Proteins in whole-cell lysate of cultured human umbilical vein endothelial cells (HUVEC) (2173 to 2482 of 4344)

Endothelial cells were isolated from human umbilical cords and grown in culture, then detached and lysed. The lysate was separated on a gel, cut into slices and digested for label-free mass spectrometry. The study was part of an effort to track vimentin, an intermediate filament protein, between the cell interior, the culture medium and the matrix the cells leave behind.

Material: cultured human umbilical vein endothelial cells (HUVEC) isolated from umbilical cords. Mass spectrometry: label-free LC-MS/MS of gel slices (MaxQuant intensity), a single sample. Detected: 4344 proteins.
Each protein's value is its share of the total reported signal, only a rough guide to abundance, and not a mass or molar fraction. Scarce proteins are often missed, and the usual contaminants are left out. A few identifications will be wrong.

| rank | gene | protein id | abundance (ppm) |
| --- | --- | --- | --- |
| 2173 | HCLS1 | P14317 | 25 |
| 2174 | CTSC | P53634 | 25 |
| 2175 | CNTNAP1 | P78357 | 25 |
| 2176 | CHTOP | Q9Y3Y2 | 25 |
| 2177 | MAK16 | Q9BXY0 | 25 |
| 2178 | TNFAIP3 | P21580 | 25 |
| 2179 | METAP2 | P50579 | 25 |
| 2180 | MRPS23 | Q9Y3D9 | 25 |
| 2181 | QSOX1 | O00391 | 25 |
| 2182 | ERGIC3 | Q9Y282 | 25 |
| 2183 | ZFR | Q96KR1 | 25 |
| 2184 | RIPOR1 | Q6ZS17 | 25 |
| 2185 | POGLUT3 | Q7Z4H8 | 25 |
| 2186 | SUPT6H | Q7KZ85 | 25 |
| 2187 | HADH | Q16836 | 25 |
| 2188 | CLEC14A | Q86T13 | 25 |
| 2189 | RAB23 | Q9ULC3 | 25 |
| 2190 | CAVIN3 | Q969G5 | 25 |
| 2191 | TSPAN6 | O43657 | 25 |
| 2192 | VRK1 | Q99986 | 25 |
| 2193 | IRF2BP2 | Q7Z5L9 | 25 |
| 2194 | TCEA1 | P23193 | 25 |
| 2195 | KIAA2013 | Q8IYS2 | 25 |
| 2196 | UBE2H | P62256 | 25 |
| 2197 | EXOC2 | Q96KP1 | 25 |
| 2198 | MMRN2 | Q9H8L6 | 25 |
| 2199 | RHOG | P84095 | 25 |
| 2200 | TMCO1 | Q9UM00 | 24 |
| 2201 | MPHOSPH10 | O00566 | 24 |
| 2202 | CSTF1 | Q05048 | 24 |
| 2203 | BICD2 | Q8TD16 | 24 |
| 2204 | FKBP5 | Q13451 | 24 |
| 2205 | PDS5B | Q9NTI5 | 24 |
| 2206 | VPS28 | Q9UK41 | 24 |
| 2207 | HIBCH | Q6NVY1 | 24 |
| 2208 | RBM26 | Q5T8P6 | 24 |
| 2209 | NUDCD2 | Q8WVJ2 | 24 |
| 2210 | RAB12 | Q6IQ22 | 24 |
| 2211 | UTP4 | Q969X6 | 24 |
| 2212 | KCTD5 | Q9NXV2 | 24 |
| 2213 | MEMO1 | Q9Y316 | 24 |
| 2214 | TRAM1 | Q15629 | 24 |
| 2215 | BRIX1 | Q8TDN6 | 24 |
| 2216 | IFIT1 | P09914 | 24 |
| 2217 | MTX2 | O75431 | 24 |
| 2218 | TOLLIP | Q9H0E2 | 24 |
| 2219 | ASCC2 | Q9H1I8 | 24 |
| 2220 | NDUFA4 | O00483 | 24 |
| 2221 | MAOA | P21397 | 24 |
| 2222 | UBE2O | Q9C0C9 | 24 |
| 2223 | NADSYN1 | Q6IA69 | 24 |
| 2224 | NAA35 | Q5VZE5 | 24 |
| 2225 | ATXN2 | Q99700 | 24 |
| 2226 | NBAS | A2RRP1 | 24 |
| 2227 | NHP2 | Q9NX24 | 24 |
| 2228 | GNL3L | Q9NVN8 | 24 |
| 2229 | SNTB2 | Q13425 | 24 |
| 2230 | GBP2 | P32456 | 24 |
| 2231 | MRPL14 | Q6P1L8 | 24 |
| 2232 | PSMB8 | P28062 | 24 |
| 2233 | PPM1F | P49593 | 24 |
| 2234 | MRPL18 | Q9H0U6 | 23 |
| 2235 | ARFGAP2 | Q8N6H7 | 23 |
| 2236 | STXBP3 | O00186 | 23 |
| 2237 | MRPL43 | Q8N983 | 23 |
| 2238 | BCAP29 | Q9UHQ4 | 23 |
| 2239 | TRAPPC4 | Q9Y296 | 23 |
| 2240 | NUP85 | Q9BW27 | 23 |
| 2241 | HABP2 | Q14520 | 23 |
| 2242 | GTF2F1 | P35269 | 23 |
| 2243 | ABCF3 | Q9NUQ8 | 23 |
| 2244 | FIS1 | Q9Y3D6 | 23 |
| 2245 | MTA1 | Q13330 | 23 |
| 2246 | PI4KB | Q9UBF8 | 23 |
| 2247 | ILKAP | Q9H0C8 | 23 |
| 2248 | DGKA | P23743 | 23 |
| 2249 | POLR2H | P52434 | 23 |
| 2250 | RRAGA/RRAGB | Q7L523 | 23 |
| 2251 | SERPINF1 | P36955 | 23 |
| 2252 | TXNRD2 | Q9NNW7 | 23 |
| 2253 | DNMT1 | P26358 | 23 |
| 2254 | RPL22L1 | Q6P5R6 | 23 |
| 2255 | CHMP4A | Q9BY43 | 23 |
| 2256 | TMED5 | Q9Y3A6 | 23 |
| 2257 | SMNDC1 | O75940 | 23 |
| 2258 | UBL4A | P11441 | 23 |
| 2259 | DENR | O43583 | 23 |
| 2260 | SMTN | P53814 | 23 |
| 2261 | ZC3H14 | Q6PJT7 | 23 |
| 2262 | HSPA4L | O95757 | 23 |
| 2263 | ABLIM1 | O14639 | 23 |
| 2264 | TAF15 | Q92804 | 23 |
| 2265 | DBI | P07108 | 22 |
| 2266 | EPS15 | P42566 | 22 |
| 2267 | RABGAP1 | Q9Y3P9 | 22 |
| 2268 | OVCA2 | Q8WZ82 | 22 |
| 2269 | ABCC1 | P33527 | 22 |
| 2270 | IL6 | P05231 | 22 |
| 2271 | EXOSC10 | Q01780 | 22 |
| 2272 | PRRC2A | P48634 | 22 |
| 2273 | SMAD4 | Q13485 | 22 |
| 2274 | TAOK3 | Q9H2K8 | 22 |
| 2275 | PTRHD1 | Q6GMV3 | 22 |
| 2276 | NTMT1 | Q9BV86 | 22 |
| 2277 | SNRPG/SNRPGP15 | P62308 | 22 |
| 2278 | SMARCD2 | Q92925 | 22 |
| 2279 | MYO9B | Q13459 | 22 |
| 2280 | CORO1A | P31146 | 22 |
| 2281 | LNPEP | Q9UIQ6 | 22 |
| 2282 | PTGR1 | Q14914 | 22 |
| 2283 | AARSD1 | Q9BTE6 | 22 |
| 2284 | XRN1 | Q8IZH2 | 22 |
| 2285 | LRRC8A | Q8IWT6 | 22 |
| 2286 | RBX1 | P62877 | 22 |
| 2287 | DHX36 | Q9H2U1 | 22 |
| 2288 | PRPF3 | O43395 | 22 |
| 2289 | ATG7 | O95352 | 22 |
| 2290 | DPY19L1 | Q2PZI1 | 22 |
| 2291 | SPR | P35270 | 22 |
| 2292 | YME1L1 | Q96TA2 | 22 |
| 2293 | ASMTL | O95671 | 22 |
| 2294 | IGFBP3 | P17936 | 22 |
| 2295 | UBP1 | Q9NZI7 | 22 |
| 2296 | DNAJC5 | Q9H3Z4 | 22 |
| 2297 | STK39 | Q9UEW8 | 22 |
| 2298 | CPN1 | P15169 | 22 |
| 2299 | GAK | O14976 | 22 |
| 2300 | NDUFA13 | Q9P0J0 | 22 |
| 2301 | AFG3L2 | Q9Y4W6 | 22 |
| 2302 | PSME4 | Q14997 | 22 |
| 2303 | OXA1L | Q15070 | 22 |
| 2304 | UBE3C | Q15386 | 22 |
| 2305 | CCDC22 | O60826 | 22 |
| 2306 | ERAP1 | Q9NZ08 | 22 |
| 2307 | NUMB | P49757 | 22 |
| 2308 | NDUFA6 | P56556 | 22 |
| 2309 | ACOT13 | Q9NPJ3 | 22 |
| 2310 | PPAT | Q06203 | 22 |
| 2311 | RPL37A | P61513 | 22 |
| 2312 | NUP43 | Q8NFH3 | 22 |
| 2313 | UBTF | P17480 | 22 |
| 2314 | CCS | O14618 | 22 |
| 2315 | TTYH3 | Q9C0H2 | 22 |
| 2316 | RAVER1 | Q8IY67 | 21 |
| 2317 | TRIM22 | Q8IYM9 | 21 |
| 2318 | ARHGAP29 | Q52LW3 | 21 |
| 2319 | SLC29A1 | Q99808 | 21 |
| 2320 | PPM1A | P35813 | 21 |
| 2321 | THOC2 | Q8NI27 | 21 |
| 2322 | MAP2K3 | P46734 | 21 |
| 2323 | RNPS1 | Q15287 | 21 |
| 2324 | MRPL46 | Q9H2W6 | 21 |
| 2325 | UBFD1 | O14562 | 21 |
| 2326 | NUP62 | P37198 | 21 |
| 2327 | PEX11B | O96011 | 21 |
| 2328 | DOCK7 | Q96N67 | 21 |
| 2329 | NUP37 | Q8NFH4 | 21 |
| 2330 | PPIH | O43447 | 21 |
| 2331 | AAAS | Q9NRG9 | 21 |
| 2332 | NUP35 | Q8NFH5 | 21 |
| 2333 | RBFOX2 | O43251 | 21 |
| 2334 | PTPN12 | Q05209 | 21 |
| 2335 | FAHD2A/FAHD2B | Q96GK7 | 21 |
| 2336 | OSBPL9 | Q96SU4 | 21 |
| 2337 | CNPY4 | Q8N129 | 21 |
| 2338 | MRE11 | P49959 | 21 |
| 2339 | LYPLAL1 | Q5VWZ2 | 21 |
| 2340 | PLSCR4 | Q9NRQ2 | 21 |
| 2341 | FAM91A1 | Q658Y4 | 21 |
| 2342 | DYNLT1 | P63172 | 21 |
| 2343 | COPS7B | Q9H9Q2 | 21 |
| 2344 | MRPS26 | Q9BYN8 | 21 |
| 2345 | RRS1 | Q15050 | 21 |
| 2346 | MRPL45 | Q9BRJ2 | 21 |
| 2347 | DDX24 | Q9GZR7 | 21 |
| 2348 | MAPKAPK2 | P49137 | 21 |
| 2349 | CMBL | Q96DG6 | 21 |
| 2350 | SNX9 | Q9Y5X1 | 21 |
| 2351 | U2SURP | O15042 | 21 |
| 2352 | CISD1 | Q9NZ45 | 21 |
| 2353 | STAT6 | P42226 | 21 |
| 2354 | PRPS2 | P11908 | 21 |
| 2355 | COPS7A | Q9UBW8 | 21 |
| 2356 | COL8A1 | P27658 | 21 |
| 2357 | ADAMTS12 | P58397 | 21 |
| 2358 | OSBPL8 | Q9BZF1 | 21 |
| 2359 | CDK4 | P11802 | 21 |
| 2360 | IDH3G | P51553 | 21 |
| 2361 | MCC | P23508 | 21 |
| 2362 | CTNNBL1 | Q8WYA6 | 20 |
| 2363 | DCAF7 | P61962 | 20 |
| 2364 | MMRN1 | Q13201 | 20 |
| 2365 | YARS2 | Q9Y2Z4 | 20 |
| 2366 | TIMM9 | Q9Y5J7 | 20 |
| 2367 | EML4 | Q9HC35 | 20 |
| 2368 | ADAM17 | P78536 | 20 |
| 2369 | CACNA2D1 | P54289 | 20 |
| 2370 | F11R | Q9Y624 | 20 |
| 2371 | ARHGEF7 | Q14155 | 20 |
| 2372 | MRPS18B | Q9Y676 | 20 |
| 2373 | CFAP20 | Q9Y6A4 | 20 |
| 2374 | TM9SF4 | Q92544 | 20 |
| 2375 | EDIL3 | O43854 | 20 |
| 2376 | SPRYD4 | Q8WW59 | 20 |
| 2377 | PKN1 | Q16512 | 20 |
| 2378 | GNPDA2 | Q8TDQ7 | 20 |
| 2379 | NDUFA2 | O43678 | 20 |
| 2380 | PPIF | P30405 | 20 |
| 2381 | CDH5 | P33151 | 20 |
| 2382 | PRKAA1 | Q13131 | 20 |
| 2383 | CBX5 | P45973 | 20 |
| 2384 | VPS45 | Q9NRW7 | 20 |
| 2385 | BGN | P21810 | 20 |
| 2386 | RAD23A | P54725 | 20 |
| 2387 | PHF5A | Q7RTV0 | 20 |
| 2388 | TMF1 | P82094 | 20 |
| 2389 | SMPD4 | Q9NXE4 | 20 |
| 2390 | DIAPH3 | Q9NSV4 | 20 |
| 2391 | MB21D2 | Q8IYB1 | 20 |
| 2392 | VAMP8 | Q9BV40 | 20 |
| 2393 | SH3BP4 | Q9P0V3 | 20 |
| 2394 | IMPDH1 | P20839 | 20 |
| 2395 | ACADM | P11310 | 20 |
| 2396 | MRPL3 | P09001 | 20 |
| 2397 | EBP | Q15125 | 20 |
| 2398 | TOM1 | O60784 | 20 |
| 2399 | SUMF2 | Q8NBJ7 | 20 |
| 2400 | EXOSC4 | Q9NPD3 | 20 |
| 2401 | SRC | P12931 | 20 |
| 2402 | LSM4 | Q9Y4Z0 | 20 |
| 2403 | TBL3 | Q12788 | 20 |
| 2404 | DRAP1 | Q14919 | 20 |
| 2405 | PLBD2 | Q8NHP8 | 20 |
| 2406 | LSM6 | P62312 | 20 |
| 2407 | SEC11A | P67812 | 20 |
| 2408 | LGALS9 | O00182 | 20 |
| 2409 | RCN2 | Q14257 | 20 |
| 2410 | ANKRD50 | Q9ULJ7 | 20 |
| 2411 | AKR7A2 | O43488 | 20 |
| 2412 | CDC16 | Q13042 | 20 |
| 2413 | CCDC86 | Q9H6F5 | 20 |
| 2414 | TRIO | O75962 | 20 |
| 2415 | LSG1 | Q9H089 | 20 |
| 2416 | DCP1A | Q9NPI6 | 20 |
| 2417 | GNA13 | Q14344 | 20 |
| 2418 | PDHX | O00330 | 20 |
| 2419 | APOF | Q13790 | 20 |
| 2420 | UBE2S | Q16763 | 20 |
| 2421 | SNW1 | Q13573 | 19 |
| 2422 | TBC1D13 | Q9NVG8 | 19 |
| 2423 | POSTN | Q15063 | 19 |
| 2424 | NDUFA9 | Q16795 | 19 |
| 2425 | PLCH1 | Q4KWH8 | 19 |
| 2426 | POFUT2 | Q9Y2G5 | 19 |
| 2427 | CHMP2A | O43633 | 19 |
| 2428 | PPP1R13L | Q8WUF5 | 19 |
| 2429 | EMC3 | Q9P0I2 | 19 |
| 2430 | BPNT2 | Q9NX62 | 19 |
| 2431 | FKBP15 | Q5T1M5 | 19 |
| 2432 | GMPPA | Q96IJ6 | 19 |
| 2433 | SON | P18583 | 19 |
| 2434 | ECHDC1 | Q9NTX5 | 19 |
| 2435 | CPSF1 | Q10570 | 19 |
| 2436 | COL5A2 | P05997 | 19 |
| 2437 | MRPL58 | Q14197 | 19 |
| 2438 | HOMER3 | Q9NSC5 | 19 |
| 2439 | GSDME | O60443 | 19 |
| 2440 | WDR46 | O15213 | 19 |
| 2441 | SNRPF | P62306 | 19 |
| 2442 | COPS8 | Q99627 | 19 |
| 2443 | FTO | Q9C0B1 | 19 |
| 2444 | PRPF40A | O75400 | 19 |
| 2445 | GABARAPL2 | P60520 | 19 |
| 2446 | NUDT2 | P50583 | 19 |
| 2447 | ARHGEF10 | O15013 | 19 |
| 2448 | RAPH1 | Q70E73 | 19 |
| 2449 | PIGK | Q92643 | 19 |
| 2450 | ATP6V0A1 | Q93050 | 19 |
| 2451 | MUC16 | Q8WXI7 | 19 |
| 2452 | BAZ1A | Q9NRL2 | 19 |
| 2453 | CYP20A1 | Q6UW02 | 19 |
| 2454 | ERLEC1 | Q96DZ1 | 19 |
| 2455 | DYNLL2 | Q96FJ2 | 19 |
| 2456 | CDC73 | Q6P1J9 | 19 |
| 2457 | RAB33B | Q9H082 | 19 |
| 2458 | VPS25 | Q9BRG1 | 19 |
| 2459 | ARMC9 | Q7Z3E5 | 19 |
| 2460 | EMC8 | O43402 | 19 |
| 2461 | PDP1 | Q9P0J1 | 19 |
| 2462 | NIF3L1 | Q9GZT8 | 19 |
| 2463 | EPPK1 | P58107 | 19 |
| 2464 | UQCRB | P14927 | 18 |
| 2465 | TBC1D4 | O60343 | 18 |
| 2466 | RFC5 | P40937 | 18 |
| 2467 | METTL1 | Q9UBP6 | 18 |
| 2468 | NKRF | O15226 | 18 |
| 2469 | COMMD2 | Q86X83 | 18 |
| 2470 | TACO1 | Q9BSH4 | 18 |
| 2471 | PPIL3 | Q9H2H8 | 18 |
| 2472 | SMURF2 | Q9HAU4 | 18 |
| 2473 | DNAJB6 | O75190 | 18 |
| 2474 | NDUFS6 | O75380 | 18 |
| 2475 | METTL3 | Q86U44 | 18 |
| 2476 | NAA25 | Q14CX7 | 18 |
| 2477 | GOLGA5 | Q8TBA6 | 18 |
| 2478 | RETSAT | Q6NUM9 | 18 |
| 2479 | PPP1R14B | Q96C90 | 18 |
| 2480 | FECH | P22830 | 18 |
| 2481 | DARS2 | Q6PI48 | 18 |
| 2482 | SHOC2 | Q9UQ13 | 18 |